PC 44:2

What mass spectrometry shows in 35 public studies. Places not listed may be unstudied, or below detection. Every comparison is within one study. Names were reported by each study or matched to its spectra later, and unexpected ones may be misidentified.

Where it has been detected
brain (Mus musculus) [3 studies]
sciatic nerve (Mus musculus) [3 studies]
blood plasma (Homo sapiens) [2 studies]
ear skin (Mus musculus) [2 studies]
blood plasma (Mus musculus) [2 studies]
liver (Mus musculus) [2 studies]
basal ganglia (Mus musculus) [2 studies]
cerebellum (Mus musculus) [2 studies]
hypothalamus (Mus musculus) [2 studies]
medulla (Mus musculus) [2 studies]
midbrain (Mus musculus) [2 studies]
pons (Mus musculus) [2 studies]
thalamus (Mus musculus) [2 studies]
skeletal muscle (Danio rerio) [1 study]
HEK293 cells (Homo sapiens) [1 study]
Huh7 cells (Homo sapiens) [1 study]
Huh-7 Lok cells (Homo sapiens) [1 study]
blood serum (Homo sapiens) [1 study]
K562 cells (Homo sapiens) [1 study]
BT-549 cells (Homo sapiens) [1 study]
22Rv1 cells (Homo sapiens) [1 study]
hepatocytes (Homo sapiens) [1 study]
HEK293T cells (Homo sapiens) [1 study]
superior frontal grey matter (Homo sapiens) [1 study]
superior frontal white matter (Homo sapiens) [1 study]
superior parietal grey matter (Homo sapiens) [1 study]
superior parietal white matter (Homo sapiens) [1 study]
A375 cells (Homo sapiens) [1 study]
HCT116 spheroids (Homo sapiens) [1 study]
HT-29 spheroids (Homo sapiens) [1 study]
U2OS cells (Homo sapiens) [1 study]
MIA PaCa-2 cells (Homo sapiens) [1 study]
frontal cortex (Homo sapiens) [1 study]
blood (Homo sapiens) [1 study]
foreskin fibroblasts (Homo sapiens with human cytomegalovirus) [1 study]
foreskin fibroblasts (Homo sapiens) [1 study]
foreskin fibroblasts (Homo sapiens with Human betaherpesvirus 5) [1 study]
umbilical vein endothelial cells (Homo sapiens) [1 study]
ARPE-19 cells (Homo sapiens) [1 study]
MRC-5 cells (Homo sapiens) [1 study]
foreskin fibroblasts (Human betaherpesvirus 5) [1 study]
umbilical vein endothelial cells (Human betaherpesvirus 5) [1 study]
ARPE-19 cells (Human betaherpesvirus 5) [1 study]
MRC-5 cells (Human betaherpesvirus 5) [1 study]
MRC-9 cells (Human betaherpesvirus 5) [1 study]
C2C12 cells (Mus musculus) [1 study]
small intestine (Mus musculus) [1 study]
retina (Mus musculus) [1 study]
dorsal root ganglion (Mus musculus) [1 study]
epididymal adipose tissue (Mus musculus) [1 study]
cerebral cortex (Mus musculus) [1 study]
skeletal muscle (Mus musculus) [1 study]
hippocampus (Mus musculus) [1 study]
spinal cord (Mus musculus) [1 study]
mPDAC1 cells (Mus musculus) [1 study]
pancreatic cancer cells (Mus musculus) [1 study]
distal colon (Rattus norvegicus) [1 study]
blood serum (Rattus norvegicus) [1 study]
hippocampus (Rattus norvegicus) [1 study]

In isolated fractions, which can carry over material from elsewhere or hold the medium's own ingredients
frontal cortex, extracellular vesicles (Homo sapiens) [1 study]
skeletal muscle, mitochondria (Mus musculus) [1 study]

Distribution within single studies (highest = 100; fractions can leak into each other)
Mus musculus: medulla 100, pons 76, thalamus 37, midbrain 32, down to hippocampus 3

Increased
human foreskin fibroblast (HFF) cells grown to confluence and serum-starved | HCMV infection vs mock infection, 72 h post-infection | 2.8× (n=3)
human foreskin fibroblast (HFF) cells grown to confluence and serum-starved | HCMV infection vs mock infection, 96 h post-infection | 2.8× (n=3)
human foreskin fibroblast (HFF) cells grown to confluence and serum-starved | HCMV infection vs mock infection, 120 h post-infection | 2.4× (n=3)
human foreskin fibroblasts (HFF), confluent and serum-starved | HCMV infection (72 h) vs mock infection | 8.4× (n=10)
liver of male C57BL/6J mice | aged (112 weeks) vs young (8 weeks) | 2.5× (n=5)
KrasG12D; Trp53-null mouse pancreatic ductal adenocarcinoma cells (mPDAC1) cultured in TIFM | lipid-depleted vs lipid-replete serum, in TIFM | 3.3× (n=3)
KrasG12D; Trp53-null mouse pancreatic ductal adenocarcinoma cells (mPDAC1) cultured in TIFM supplemented with 1.149 mM arginine | lipid-depleted vs lipid-replete serum, in TIFM + arginine | 3.8× (n=3)

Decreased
cerebral cortex of male C57BL/6J mice | aged (112 weeks) vs young (8 weeks) | 1.7× (n=5)
human HCT 116 colorectal cancer spheroids | cerulenin (IC50, 48 h) vs control | 1.8× (n=5)
human K562 cells | 1000 nM methotrexate (24 h) vs vehicle | 4.2× (n=10)
mouse pancreatic ductal adenocarcinoma mPDAC1 cells cultured in RPMI | alpha-eleostearic acid (50 uM, 24 h) vs vehicle, in RPMI | 1.8× (n=3)
mouse pancreatic ductal adenocarcinoma mPDAC1 cells cultured in tumor interstitial fluid medium (TIFM) | alpha-eleostearic acid (50 uM, 24 h) vs vehicle, in TIFM | 2× (n=3)
mouse pancreatic ductal adenocarcinoma mPDAC1 cells cultured in TIFM supplemented with arginine (1.149 mM) | alpha-eleostearic acid (50 uM, 24 h) vs vehicle, in TIFM plus arginine | 2.3× (n=3)
mouse mPDAC1 pancreatic cancer cells cultured in TIFM (tumor interstitial fluid medium) | tung oil-BSA vs fatty acid-free BSA, cells in TIFM | 3.6× (n=3)
KrasG12D; Trp53-null mouse pancreatic ductal adenocarcinoma cells (mPDAC1) cultured in TIFM supplemented with 1.149 mM arginine vs KrasG12D; Trp53-null mouse pancreatic ductal adenocarcinoma cells (mPDAC1) cultured in TIFM | arginine supplementation (1.149 mM) vs none, in TIFM with lipid-replete serum | 3.1× (n=3)
spinal cord of Plp1-iCKO-Myrf mice | Cre-positive (Myrf loss) vs Cre-negative, 12 weeks after tamoxifen | 3× (n=5)
spinal cord of Plp1-iCKO-Myrf mice | Cre-positive (Myrf loss) vs Cre-negative, 18 weeks after tamoxifen | 2.5× (n=8)
spinal cord of Plp1-iCKO-Myrf mice | Cre-positive (Myrf loss) vs Cre-negative, 24 weeks after tamoxifen | 2.4× (n=3)
human U2OS osteosarcoma cells expressing Dmr-PERK | dimerizer (24 h) vs untreated | 2.7× (n=3)

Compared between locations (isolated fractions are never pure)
brain regions of 92-week-old wild-type C57BL/6N mice | cerebellum vs cerebral cortex | 4× higher (n=16)